Title: yecE, UPF0759 protein YecE in Escherichia coli [P37348]

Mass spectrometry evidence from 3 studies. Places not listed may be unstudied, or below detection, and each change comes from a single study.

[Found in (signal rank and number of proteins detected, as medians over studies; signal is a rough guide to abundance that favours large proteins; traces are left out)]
  cultured cells [no. 1500 of 2200 (1 study)]

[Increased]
  Escherichia coli K-12 MG1655 cells grown in Gutnick minimal medium and nitrogen-starved for 24 h; hfq deletion vs wild type: 1.3× (n=3)
  Escherichia coli ATCC 25922 grown to early stationary phase in Mueller-Hinton broth; nitroxoline-resistant mutant M1 vs wild type: 4.3× (n=4)